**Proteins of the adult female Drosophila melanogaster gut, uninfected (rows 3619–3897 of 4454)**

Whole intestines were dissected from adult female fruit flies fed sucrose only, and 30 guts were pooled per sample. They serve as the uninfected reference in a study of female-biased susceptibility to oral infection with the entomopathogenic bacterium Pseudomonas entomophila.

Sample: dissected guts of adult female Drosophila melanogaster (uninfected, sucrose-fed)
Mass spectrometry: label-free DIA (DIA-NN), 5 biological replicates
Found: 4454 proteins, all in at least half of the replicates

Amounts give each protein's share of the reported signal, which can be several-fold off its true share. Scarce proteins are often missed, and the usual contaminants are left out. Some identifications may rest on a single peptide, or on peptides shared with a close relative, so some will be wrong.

rank,gene,accession,protein,share (ppm),seen_in
3619,BCL7-like,O76857,BCL7-like,12,5/5
3620,t,Q9W369,Beta-alanyl-dopamine/carcinine hydrolase,12,5/5
3621,Dmel\CG3746,Q9W225,GEO07911p1,12,5/5
3622,tai,M9ND53,"Taiman, isoform G",12,5/5
3623,Dmel\CG30094,Q7JR99,RE31204p,12,5/5
3624,Dmel\CG1951,Q9VAR0,LD39455p,12,5/5
3625,Obp56e,Q7K088,GEO08224p1,12,5/5
3626,Max,P91664,Protein max,12,5/5
3627,Cyp4ac3/Cyp4ac1,Q9VMS7,Probable cytochrome P450 4ac3,12,5/5
3628,sn,Q24524,Protein singed,12,5/5
3629,ssx,O76876,EG:132E8.1 protein,12,5/5
3630,Dmel\CG16762,Q9W012,LP12691p,12,4/5
3631,Dmel\CG11920,Q9VBY2,FI08810p,12,5/5
3632,zf30C,Q9VL91,LD23102p,12,5/5
3633,crn,P17886,Protein crooked neck,12,5/5
3634,Naa35,Q9W1A2,"N-alpha-acetyltransferase 35, NatC auxiliary subunit homolog",12,5/5
3635,ais,Q9VVK8,Probable ATP-dependent RNA helicase DDX52,12,5/5
3636,38B.13,Q9VIP3,FI02810p,12,5/5
3637,Dmel\CG12213,A8JQY2,"Uncharacterized protein, isoform C",12,5/5
3638,Dmel\CG10514,Q9VBT6,LP23833p,12,5/5
3639,Usp16-45,Q9W4C3,Ubiquitin carboxyl-terminal hydrolase 16/45,12,5/5
3640,Art3,Q9VFB3,"Arginine methyltransferase 3, isoform A",12,5/5
3641,dsh,P51140,Segment polarity protein dishevelled,12,5/5
3642,MFS3,Q9VPX2,Major facilitator superfamily transporter 3,12,5/5
3643,MP1,A0A126GUP6,Melanization protease 1,12,5/5
3644,Cyp40,Q9VT21,"Cyclophilin 40, isoform A",12,5/5
3645,Vps8,Q9VRX2,Vacuolar protein sorting-associated protein 8 homolog,12,5/5
3646,Dmel\CG2124,Q9W2T3,CG2124,12,5/5
3647,Cerk,Q9VNA6,"Ceramide kinase, isoform A",12,5/5
3648,Dmel\CG3534,Q9VEQ0,Xylulose kinase,12,5/5
3649,Dmel\CG14857,Q9VFG0,MFS domain-containing protein,12,5/5
3650,Pld,B7YZT5,Phospholipase,12,5/5
3651,Uck,Q9VC99,Uridine-cytidine kinase,12,5/5
3652,Irk3,B7YZX2,"Inwardly rectifying potassium channel 3, isoform D",12,3/5
3653,Pngl,Q7KRR5,Peptide-N(4)-(N-acetyl-beta-glucosaminyl)asparagine amidase,12,5/5
3654,r2d2,Q9VLW8,LD06392p,12,5/5
3655,robl,Q7KMS3,Dynein light chain roadblock,12,5/5
3656,DS00941.11,Q7KTA2,CG33306 protein,12,5/5
3657,Btnd,Q9W430,Biotinidase,12,5/5
3658,PDCD-5,Q9VUZ8,GEO07442p1,12,5/5
3659,Mcm2,P49735,DNA replication licensing factor Mcm2,12,5/5
3660,Lst8,Q9W328,Protein LST8 homolog,12,5/5
3661,Pepck2,Q7JXB5,Phosphoenolpyruvate carboxykinase (GTP),12,4/5
3662,Nup153,Q9VXE6,Nuclear pore complex protein Nup153,12,5/5
3663,Ctu1,Q7JWW5,Cytoplasmic tRNA 2-thiolation protein 1,12,5/5
3664,nec,Q7JWX3,GH10112p,12,5/5
3665,Ns4,Q9VIJ9,Guanine nucleotide-binding protein-like 1,12,5/5
3666,boca,Q8T9B6,LDLR chaperone boca,12,5/5
3667,Dmel\CG9135,Q9VMI5,CG9135 protein,12,5/5
3668,CG7083,Q9VSH9,PHAF1 protein CG7083,12,5/5
3669,alpha-Est8,Q9VIB3,Carboxylic ester hydrolase,12,4/5
3670,Dmel\CG8249,A1ZA52,FI02132p,12,5/5
3671,asf1,Q9V464,Histone chaperone asf1,12,5/5
3672,Dmel\CG17715,Q8SYF7,LP09246p,12,5/5
3673,Dmel\CG2187,P91659,Uncharacterized protein D3-100EF,12,5/5
3674,crok,Q9VKA0,UPAR/Ly6 domain-containing protein crok,12,5/5
3675,Sodh-2,O96299,Sorbitol dehydrogenase,12,4/5
3676,Rai1,Q9VXA8,Decapping and exoribonuclease protein Rai1,12,5/5
3677,CG13372,Q9I7Z8,LD21943p,12,5/5
3678,RpL37-2,Q9W1U6,Large ribosomal subunit protein L37-2,12,4/5
3679,Dmel\CG15877,Q9W019,IP09724p,12,5/5
3680,pds5,A1Z8S6,"Precocious dissociation of sisters 5, isoform A",12,3/5
3681,Polr1G,Q9V493,GM15303p,12,5/5
3682,Sph35,Q9VL01,Phenoloxidase-activating factor 2,12,5/5
3683,ClC-b,Q7JZ25,Chloride channel protein,12,5/5
3684,Sec15,Q9VDE6,Exocyst complex component 6,12,4/5
3685,lolal,Q7KRI2,Longitudinals lacking protein-like,12,5/5
3686,Dmel\CG9314,Q9VLI6,CG9314 protein,12,5/5
3687,Nup50,Q7K0D8,Nuclear pore complex protein Nup50,12,5/5
3688,Dmel\CG9993,Q9W2R1,Uncharacterized protein,12,4/5
3689,mRpS34,Q9VV39,Mitochondrial ribosomal protein S34,12,5/5
3690,CG18479,Q0KI81,protein-tyrosine-phosphatase,12,4/5
3691,Kaz,Q8MSB1,E3 ubiquitin-protein transferase MAEA,11,5/5
3692,GXIVsPLA2,Q9VUV6,"GXIVsPLA2, isoform A",11,5/5
3693,Dbp73D,P26802,Probable ATP-dependent RNA helicase Dbp73D,11,5/5
3694,RluA-2,Q9VKU8,Pseudouridylate synthase RPUSD2,11,5/5
3695,AgmNAT,Q9W469,Agmatine N-acetyltransferase,11,3/5
3696,Dmel\CG5989,Q9VSM4,GH26459p,11,5/5
3697,Porin2,Q9VKP2,GH26960p,11,4/5
3698,Gmap,A0A4D6K5M0,"Golgi microtubule-associated protein, isoform D",11,5/5
3699,Targ2,Q961L8,GH17661p,11,5/5
3700,Nle,Q9VPR4,Protein Notchless,11,5/5
3701,Chd1,Q7KU24,Chromodomain-helicase-DNA-binding protein 1,11,5/5
3702,Sec10,Q9XTM1,Exocyst complex component 5,11,5/5
3703,CG12258,Q9VF83,LD33178p,11,5/5
3704,PGAP3,Q7K0P4,Post-GPI attachment to proteins factor 3,11,5/5
3705,TTLL12,Q7JVG6,LD38689p,11,4/5
3706,Sin3A,A0A0B4K765,"Sin3A, isoform G",11,5/5
3707,Dmel\CG13185,A8DYB0,Midasin,11,5/5
3708,Hpr1,Q9VNI8,Hpr1,11,5/5
3709,Brat1,Q9VDE8,Integrator complex assembly factor Brat1,11,5/5
3710,Dph1,Q9VTM2,2-(3-amino-3-carboxypropyl)histidine synthase subunit 1,11,5/5
3711,MTPAP,O46102,"Poly(A) RNA polymerase, mitochondrial",11,5/5
3712,Dmel\CG12499,Q9VD07,Nucleolar pre-ribosomal-associated protein 1,11,5/5
3713,Dmel\CG2747,A0A0B4KGF6,HEAT repeat-containing protein 5A,11,4/5
3714,Ggamma1,P38040,Guanine nucleotide-binding protein subunit gamma-1,11,3/5
3715,Dmel\CG32708,Q9W394,Activator of basal transcription 1,11,5/5
3716,foxo,Q95V55,Forkhead box protein O,11,5/5
3717,Dmel\CG3500,Q9W1R8,Protein TEX261,11,5/5
3718,Hf,Q9VIQ4,GH03980p,11,5/5
3719,Rrp7,Q9VMJ1,LD29822p,11,4/5
3720,Abi,A0A0B4K774,"Abelson interacting protein, isoform D",11,5/5
3721,S-Lap5,A1Z9G3,Cytosol aminopeptidase,11,5/5
3722,Dmel\CG3909,Q9XZ19,Uncharacterized protein,11,5/5
3723,Muc68E,Q7KUI0,Mucin 68E,11,5/5
3724,CG5065,A1ZAI5,Putative fatty acyl-CoA reductase CG5065,11,5/5
3725,CG9705,Q9VVA0,Cold shock domain-containing protein CG9705,11,5/5
3726,Dmel\CG2875,Q9W4R1,LD21615p,11,5/5
3727,APP-BP1,Q9VTE9,Nedd8-activating enzyme E1 regulatory subunit,11,5/5
3728,kek5,Q9VWI6,"Kekkon 5, isoform A",11,5/5
3729,Dmel\CG7632,Q9VP50,SD17025p,11,5/5
3730,Syx16,Q9VR90,Syntaxin 16,11,5/5
3731,Strip,Q8IRD5,AT25231p,11,5/5
3732,Dmel\CG14354,Q9VBL8,AT11648p,11,3/5
3733,ND-MNLL,Q9W3N7,NADH dehydrogenase [ubiquinone] 1 beta subcomplex subunit 1,11,3/5
3734,Nha2,A0A0B4K6G5,"Na[+]/H[+] hydrogen antiporter 2, isoform B",11,5/5
3735,ND-AGGG,Q7PL91,GEO11417p1,11,4/5
3736,Mat89Ba,Q8IH00,Nucleolar protein 6,11,5/5
3737,rdog,Q961D3,LD17001p,11,5/5
3738,Tmx3,Q961B9,LD24073p,11,5/5
3739,Rcd5,Q9VZJ3,GH01794p,11,4/5
3740,Tbc1d15-17,Q9VPL5,TBC1 domain family member 15,11,5/5
3741,Trxr2,Q9VNT5,"Thioredoxin reductase 2, mitochondrial",11,3/5
3742,Mtl,Q7JWS8,AT17867p,11,5/5
3743,Dmel\CG1236,Q8I725,Glyoxylate reductase/hydroxypyruvate reductase,11,5/5
3744,cg7879,Q9W0D6,FI22004p1,11,5/5
3745,Nop17l,Q0E9G3,Protein kintoun,11,5/5
3746,Fas1,P10674,Fasciclin-1,11,4/5
3747,Pex12,Q9VPT5,Peroxisome assembly protein 12,11,5/5
3748,Pih1D1,Q9VK58,"PIH1 domain containing 1, isoform D",11,5/5
3749,CG2614,Q9VIK9,eEF1A lysine and N-terminal methyltransferase homolog,10,4/5
3750,xit,Q9W3V8,"Probable dolichyl pyrophosphate Glc1Man9GlcNAc2 alpha-1,3-glucosyltransferase",10,5/5
3751,CG31460,Q8INQ7,Protein KRTCAP2 homolog,10,5/5
3752,Tsp29Fb,Q9VLH0,Tetraspanin,10,5/5
3753,Dmel\CG33965,Q2MGL9,RT07682p,10,5/5
3754,Dmel\CG43394,M9PCI1,"Uncharacterized protein, isoform B",10,4/5
3755,Dmel\CG14645,Q9VN06,TA01180p,10,5/5
3756,Cyp4d2,Q27589,Cytochrome P450 4d2,10,4/5
3757,ECSIT,Q9U6M0,"Evolutionarily conserved signaling intermediate in Toll pathway, mitochondrial",10,5/5
3758,Gprk2,P32866,G protein-coupled receptor kinase 2,10,5/5
3759,mldr,Q9W413,Mitochondrial ribonuclease P catalytic subunit,10,5/5
3760,Ppt1,Q9W3C7,Palmitoyl-protein thioesterase 1,10,3/5
3761,Dmel\CG11699,Q9VYX5,Transmembrane protein 242,10,5/5
3762,Gdap2,Q7JUR6,Protein GDAP2 homolog,10,5/5
3763,alpha-Est9,Q9VIB1,Carboxylic ester hydrolase,10,5/5
3764,Dmel\CG9752,Q9W2I2,Queuosine salvage protein,10,5/5
3765,XNP,Q9GQN5,Transcriptional regulator ATRX homolog,10,5/5
3766,pcm,E1JJR3,5'-3' exoribonuclease 1,10,5/5
3767,Npc2e,Q9VH33,Niemann-Pick type C-2e,10,3/5
3768,Liprin-beta,Q9VU88,AT31531p,10,5/5
3769,Dmel\CG14883,Q9VEU9,FI21838p1,10,5/5
3770,Pi3K59F,Q9W1M7,Phosphatidylinositol 3-kinase catalytic subunit type 3,10,4/5
3771,BG:DS00941.15,Q9V3H6,Uncharacterized protein,10,5/5
3772,Rab9,Q9VIW6,small monomeric GTPase,10,4/5
3773,ctrip,Q9VN58,E3 ubiquitin-protein ligase,10,5/5
3774,fa2h,Q8SXY2,Fatty acid 2-hydroxylase,10,5/5
3775,Tango9,Q9VGF5,LP09696p,10,5/5
3776,Dmel\CG2931,Q9VND7,RNA-binding protein 42,10,5/5
3777,TfIIA-L,P52654,Transcription initiation factor IIA subunit 1,10,5/5
3778,Dmel\CG18259,Q9VWQ6,FI13061p,10,5/5
3779,CstF50,Q9V9V0,WD repeat-containing protein 55 homolog,10,5/5
3780,Dmel\CG12929,A1Z7W3,GEO10290p1,10,5/5
3781,CDC40,Q9VD52,Pre-mRNA-processing factor 17,10,5/5
3782,Dmel\CG8379,Q7KSU3,LD33793p,10,5/5
3783,slmb,A0A0B4KHK1,"Supernumerary limbs, isoform B",10,5/5
3784,Dmel\CG8299,A1ZA64,Peptidase S1 domain-containing protein,10,5/5
3785,SMC1,Q9VCD8,Structural maintenance of chromosomes protein,10,5/5
3786,CG10057,Q9VBX4,LD36051p,10,5/5
3787,Elp3,Q9VQZ6,Elongator complex protein 3,10,5/5
3788,TfIIB,P29052,Transcription initiation factor IIB,10,5/5
3789,Adck1,Q9W133,AarF domain-containing kinase 1,10,5/5
3790,Polr2G,Q9VFB5,DNA-directed RNA polymerase II subunit RPB7,10,5/5
3791,BEST:LD29336,Q9VX38,CG8326-PA,10,5/5
3792,Dmel\CG15445,Q9VRF3,LD38858p,10,5/5
3793,PIG-O,A1ZB84,GPI ethanolamine phosphate transferase 3,10,5/5
3794,Dmel\CG11964,Q9VHJ7,LD41978p,10,5/5
3795,eIF4G2,Q9VCH1,"Eukaryotic translation initiation factor 4G2, isoform A",10,5/5
3796,Art4,Q9VH48,Probable histone-arginine methyltransferase CARMER,10,4/5
3797,Plekhm1,Q9W293,Pleckstrin homology and RUN domain containing M1,10,5/5
3798,dbe,Q9VPU8,KRR1 small subunit processome component homolog,10,5/5
3799,E(bx),Q9W0T1,Nucleosome-remodeling factor subunit NURF301,10,5/5
3800,Dmel\CG6340,Q9VXU3,GH25653p,10,5/5
3801,CG12822-PA,A1Z759,"Uncharacterized protein, isoform A",10,5/5
3802,rho-7,A1Z8R8,"Presenilins-associated rhomboid-like protein, mitochondrial",10,5/5
3803,CG14261,A0A0B4LHR8,"Uncharacterized protein, isoform G",10,3/5
3804,Dmel\CG43788,A0A0B4KEX7,Uncharacterized protein,10,4/5
3805,TBPH,Q8SXP8,TAR DNA-binding protein 43,10,5/5
3806,Dmel\CG4554,Q9W246,DRIM domain-containing protein,10,5/5
3807,Dmel\CG33012,A1Z8X9,Peptidase_M28 domain-containing protein,10,5/5
3808,Dmel\CG5276,Q9VGN8,CG5276 protein,10,5/5
3809,Syx7,Q7K0X9,LD23667p,10,3/5
3810,grau,Q9U405,Transcription factor grauzone,10,5/5
3811,Khk,Q9VW84,RE49431p,10,5/5
3812,Mlf,Q9NKV0,Myeloid leukemia factor,10,4/5
3813,Dmel\CG7488,Q9VG07,"GTPase Era, mitochondrial",10,5/5
3814,Setd3,Q9W3U1,Actin-histidine N-methyltransferase,9.9,5/5
3815,CG6712,Q9VKB4,Probable ribosome production factor 1,9.9,5/5
3816,Dmel\CG3704,Q9V3R3,GPN-loop GTPase,9.9,5/5
3817,Tsp42Eg,Q7JWP5,Tetraspanin,9.9,4/5
3818,CG2909,Q9W2W5,ADP-ribosylarginine hydrolase CG2909,9.9,5/5
3819,egh,O01346,"Beta-1,4-mannosyltransferase egh",9.9,5/5
3820,CG8202,Q9VHM2,VPS35 endosomal protein sorting factor-like,9.9,5/5
3821,CG5171-RC,C9QPE7,Trehalose 6-phosphate phosphatase,9.9,5/5
3822,Dmel\CG44013,A0A0B4KG77,"Uncharacterized protein, isoform B",9.9,3/5
3823,RIOK2,Q9VBU2,Non-specific serine/threonine protein kinase,9.8,5/5
3824,LSm3,Q8IMX8,U6 snRNA-associated Sm-like protein LSm3,9.8,5/5
3825,Usp30,Q9W462,Ubiquitin carboxyl-terminal hydrolase 30 homolog,9.8,5/5
3826,Dmel\CG16989,Q9W5D3,HEAT repeat-containing protein 6,9.8,5/5
3827,Cg17746,Q9VZS1,protein-serine/threonine phosphatase,9.8,5/5
3828,Dmel\CG10226,Q9VRW2,"Uncharacterized protein, isoform A",9.8,5/5
3829,anon-EST:Posey214,Q9VZ01,"NADH dehydrogenase [ubiquinone] flavoprotein 3, mitochondrial",9.8,4/5
3830,Hsp23,P02516,Heat shock protein 23,9.8,5/5
3831,gry,Q8IRE3,Trafficking protein particle complex subunit 11,9.8,3/5
3832,Fatp3,Q8SXR7,"Fatty acid transport protein 3, isoform A",9.8,5/5
3833,CysRS-m,Q7K3P0,Cysteine--tRNA ligase,9.7,3/5
3834,anon-EST:Posey161,Q9VHK7,GEO07179p1,9.7,5/5
3835,15010468,Q9VLM9,Haloacid dehalogenase-like hydrolase domain-containing protein 2,9.7,5/5
3836,Pen,P52295,Importin subunit alpha,9.7,4/5
3837,Fen1,Q7K7A9,Flap endonuclease 1,9.7,5/5
3838,Dmel\CG7912,Q9VAC2,LP13633p,9.7,5/5
3839,l(1)G0469,A8JUW4,"Lethal (1) G0469, isoform C",9.7,5/5
3840,lbk,A1ZAB1,Lambik,9.7,4/5
3841,cbc,Q7K284,Protein CLP1 homolog,9.7,5/5
3842,Smu1,Q9VE18,WD40 repeat-containing protein SMU1,9.7,5/5
3843,DIP2,Q9W0S9,Disco-interacting protein 2,9.7,5/5
3844,Atu,Q94546,Another transcription unit protein,9.6,5/5
3845,CG14230,Q9VWD4,Probable RNA-binding protein CG14230,9.6,5/5
3846,Ibf2,Q9VHG6,Insulator binding factor 2,9.6,5/5
3847,Ttc19,Q8SYD0,"Tetratricopeptide repeat protein 19 homolog, mitochondrial",9.6,5/5
3848,Hsp70Ab/Hsp70Aa,P02825,Major heat shock 70 kDa protein Ab,9.6,5/5
3849,Ehbp1,A4UZL3,"Eps15 homology domain containing protein-binding protein 1, isoform F",9.6,5/5
3850,MtnD,Q8I9B4,Metallothionein-4,9.6,5/5
3851,CG18490,X2JGK1,"Uncharacterized protein, isoform K",9.6,3/5
3852,Dmel\CG9117,Q9VMI8,Metallo-beta-lactamase domain-containing protein 1,9.5,4/5
3853,Rlb1,Q27411,Rlb1,9.5,5/5
3854,Mtp,Q9VIH3,Microsomal triacylglycerol transfer protein,9.5,5/5
3855,Secp43,Q8SXG7,tRNA selenocysteine-associated protein 1,9.5,4/5
3856,Coq6,Q9VMQ5,"Ubiquinone biosynthesis monooxygenase COQ6, mitochondrial",9.5,5/5
3857,Nmdmc,Q04448,"Bifunctional methylenetetrahydrofolate dehydrogenase/cyclohydrolase, mitochondrial",9.5,5/5
3858,Pyroxd1,Q9VIP2,Pyridine nucleotide-disulfide oxidoreductase domain-containing protein 1,9.4,5/5
3859,XRCC1,Q9Y095,FI04011p,9.4,5/5
3860,Cpsf160,Q9V726,Cleavage and polyadenylation specificity factor subunit 1,9.4,3/5
3861,idc,Q9VDQ3,Identity crisis,9.4,5/5
3862,Naa30A,Q95RC0,N-alpha-acetyltransferase 30A,9.4,5/5
3863,MTA1-like,A0A0B4KG70,"Metastasis associated 1-like, isoform D",9.4,4/5
3864,Dlg5,Q9VKG8,"Discs large 5, isoform A",9.4,5/5
3865,Dmel\CG5196,Q9VG80,Palmitoyltransferase,9.3,5/5
3866,Dmel\CG13252,Q9VPC4,VWFC domain-containing protein,9.3,5/5
3867,mlt,Q7K549,GH13040p,9.3,4/5
3868,Syx4,Q7KVY7,Syntaxin-4,9.3,5/5
3869,Dmel\CG10182,Q9VCK9,RE58966p,9.3,5/5
3870,CG13621,Q9VC53,BolA-like protein DDB_G0274169,9.3,5/5
3871,Agps,Q9V778,Alkylglycerone-phosphate synthase,9.2,3/5
3872,Cht6,M9NDS9,"Chitinase 6, isoform C",9.2,5/5
3873,wall,Q9VW98,IP11764p,9.2,4/5
3874,qkr58E-3,O44434,QKR58E-3,9.2,5/5
3875,Cdk9,O17432,Cyclin-dependent kinase 9,9.2,5/5
3876,Dmel\CG9643,Q9VQJ8,Protein-lysine N-methyltransferase CG9643,9.2,4/5
3877,Dmel\CG1671,Q7JQT9,LD47550p,9.2,5/5
3878,Acsx3,Q9VDU1,Acyl-CoA synthetase X3,9.2,4/5
3879,Dmel\CG5377,Q9VD00,FI07666p,9.2,5/5
3880,Ccp84Ae,O97062,Ccp84Ae,9.1,4/5
3881,Dmel\CG9372,Q9VW19,Phenoloxidase-activating factor 2,9.1,5/5
3882,Rpp20,Q2MGL3,Ribonuclease P protein subunit p20,9.1,4/5
3883,Dmel\CG5613,Q9VX51,Mannosyl-glycoprotein endo-beta-N-acetylglucosaminidase,9.1,5/5
3884,Nrt,P23654,Neurotactin,9.1,5/5
3885,Polr2C,O97183,DNA-directed RNA polymerase II subunit RPB3,9.1,5/5
3886,PGRP-SC1a/PGRP-SC1b,C0HK98,Peptidoglycan-recognition protein SC1a,9.1,5/5
3887,sbr,Q9U1H9,Nuclear RNA export factor 1,9.1,5/5
3888,Cnot4,M9PB92,"CCR4-NOT transcription complex subunit 4, isoform K",9.1,5/5
3889,Dmel\CG14285,Q9VE10,Uncharacterized protein,9.1,5/5
3890,Dmel\CG15706,Q8MRB2,RE36877p,9.1,5/5
3891,SLC5A11,Q9VLR8,GH19970p,9,5/5
3892,Dmel\CG14130,Q9VTP1,IP06473p,9,5/5
3893,Acsx4,Q9VDU0,Acyl-CoA synthetase X4,9,5/5
3894,Bulli,Q9VRX1,Regulator of MON1-CCZ1 complex,9,5/5
3895,hrg,A0A0B4KG96,Polynucleotide adenylyltransferase,9,5/5
3896,Dmel\CG8726,A1Z782,PX domain-containing protein kinase-like protein,9,5/5
3897,Mettl1,O77263,tRNA (guanine-N(7)-)-methyltransferase,9,5/5